Abcd3 – ATP-binding cassette sub-family D member 3 in Mesocricetus auratus

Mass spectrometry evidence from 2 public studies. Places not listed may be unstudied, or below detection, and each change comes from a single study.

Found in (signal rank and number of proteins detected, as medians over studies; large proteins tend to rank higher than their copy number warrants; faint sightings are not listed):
BHK-21 cells: rank 1400 of 7000 (1 study)
inferior colliculus: rank 2600 of 5000 (1 study)

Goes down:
hamster BHK-21 fibroblast cells | 4 °C cold exposure vs 37 °C | 1.4-fold (n=4)